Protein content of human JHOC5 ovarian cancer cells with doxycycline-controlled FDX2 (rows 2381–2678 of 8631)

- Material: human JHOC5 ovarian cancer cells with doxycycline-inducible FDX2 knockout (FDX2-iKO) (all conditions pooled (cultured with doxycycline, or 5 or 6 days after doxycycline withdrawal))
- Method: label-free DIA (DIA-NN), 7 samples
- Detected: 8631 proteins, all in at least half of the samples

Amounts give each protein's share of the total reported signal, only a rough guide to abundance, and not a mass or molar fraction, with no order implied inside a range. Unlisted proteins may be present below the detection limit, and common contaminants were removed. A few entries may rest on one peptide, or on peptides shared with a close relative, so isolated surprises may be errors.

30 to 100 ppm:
- AARSD1
- ABCB6
- ACBD6
- ACTR10
- ADAMTS3
- ADD2
- ADK
- AGFG1
- AGL
- AHSA1
- ALDH16A1
- ANKRD11
- ANTXR2
- ANXA6
- AP2A2
- AP3B1
- APOOL
- AQR
- ARFGAP3
- ARMT1
- ATP5MK
- ATP6V0A1
- ATP6V1D
- AUP1
- AURKAIP1
- BCAR1
- BCS1L
- BMS1
- C3
- CAMK2G
- CCDC93
- CCNK
- CD276
- CD9
- CDC16
- CDC40
- CDIPT
- CDK11B
- CDK9
- CENPV
- CHD1
- CHD2
- CIAO1
- CIT
- CLN3
- CLPP
- CMC4
- CNOT10
- CNOT7
- COPG2
- CPPED1
- CPSF2
- CPSF3
- CPSF4
- CPT2
- CREB1
- CRELD2
- CRNKL1
- CRYM
- CSTF1
- CSTF2T
- CTBP1
- CTDNEP1
- CTNNA2
- CTSA
- CWC27
- CWF19L1
- CXorf38
- CYFIP2
- CYP20A1
- CZIB
- DBNL
- DDX41
- DECR2
- DNTTIP2
- DOCK7
- DTNBP1
- EARS2
- EDEM1
- EHBP1L1
- EIF4E2
- EMC3
- ERAL1
- ERCC3
- EXOSC9
- FCF1
- FHOD1
- FLVCR1
- FXN
- G3BP2
- GADD45GIP1
- GALNT7
- GCLC
- GFUS
- GID8
- GIGYF2
- GK
- GMPPA
- GNAI3
- GNG12
- GOLGA3
- GOLGA7
- GOLGB1
- GOPC
- GPHN
- GPR107
- GRWD1
- GSN
- GTF2F1
- GTF3C1
- HACD2
- HACL1
- HDGFL2
- HEXA
- HINT3
- HIP1R
- IDH3B
- ILK
- IMP3
- ISCU
- ITGA6
- KCNMA1
- KDM1A
- KIN
- KMT2A
- KPNA3
- LAPTM4A
- LCLAT1
- LEMD3
- LMAN2L
- LRRC47
- LSG1
- LSM14A
- LUC7L
- MAP4K4
- MASTL
- MCCC2
- MCL1
- MDN1
- MET
- METAP2
- MGLL
- MIPEP
- MMGT1
- MPP1
- MRE11
- MRM1
- MRPL11
- MRPL14
- MRPL48
- MRPL50
- MRPS5
- MSL1
- MT-ND5
- MT2A
- MTG1
- MTOR
- MYEF2
- MYO5B
- NBN
- NCAPG
- NCK1
- NCOA4
- NDUFAF4
- NELFB
- NELFCD
- NFRKB
- NKRF
- NME3
- NOL10
- NOL11
- NOL9
- NRCAM
- NT5C
- NUDCD1
- NUP210
- NUP37
- NUP85
- NUTF2
- ODR4
- OGFR
- OPTN
- OSBP2
- OSTM1
- OXSR1
- P4HA1
- PALLD
- PARD3
- PARK7
- PAWR
- PAXX
- PCYT1A
- PDE12
- PDS5A
- PEX11B
- PGM2
- PHC2
- PHF19
- PIGT
- PKP2
- PLA2G15
- PLCB3
- PLCB4
- PLPBP
- PLPP5
- POLR2G
- POLR2H
- POM121C
- POMGNT2
- POMK
- PPHLN1
- PPID
- PPIG
- PPP3CB
- PPP5C
- PPWD1
- PQBP1
- QDPR
- QTRT1
- RAB3B
- RANBP3
- RBFOX2
- RBM26
- RBX1
- RCL1
- RP2
- RPL31
- RPP30
- RPS6KA3
- RRAGA
- RTN3
- SAP18
- SARG
- SDF2L1
- SEPTIN2
- SEPTIN8
- SERPINB8
- SESN2
- SH3BGRL
- SHMT1
- SLC33A1
- SLC38A1
- SLC7A5
- SLK
- SMARCA2
- SMN1
- SNX5
- SPECC1L
- SRRM1
- SSU72
- STAM2
- STARD3NL
- STIM1
- STUB1
- STX5
- STX7
- SUN2
- SYNGR2
- TBRG4
- THG1L
- THOC6
- TIMM9
- TK1
- TMEM126A
- TMEM165
- TMEM230
- TNFRSF10A
- TOM1
- TP53BP1
- TRABD
- TRAM1
- TRIP12
- TRIP13
- TSFM
- TST
- TUBGCP3
- UAP1
- UBASH3B
- UBE4A
- UBTD1
- UBXN1
- UCHL3
- UGCG
- UQCC2
- UQCRQ
- USP11
- USP9X
- VARS2
- VHL
- VIRMA
- VPS25
- WDCP
- WDFY1
- XPO7
- XRCC1
- YBX1
- YLPM1
- ZFYVE16